## A0A4X1SJW0, Ig-like domain-containing protein, Sus scrofa

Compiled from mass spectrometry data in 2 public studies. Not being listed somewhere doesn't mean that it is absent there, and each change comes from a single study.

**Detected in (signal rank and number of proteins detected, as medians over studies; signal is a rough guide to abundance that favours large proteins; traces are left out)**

pituitary gland [no. 1500 of 6400 (1 study)]

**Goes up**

backfat of Ningxiang barrow pigs | 240 days vs 60 days of age | 2.5x (n=3)
backfat of Ningxiang barrow pigs | 360 days vs 60 days of age | 1.7x (n=3)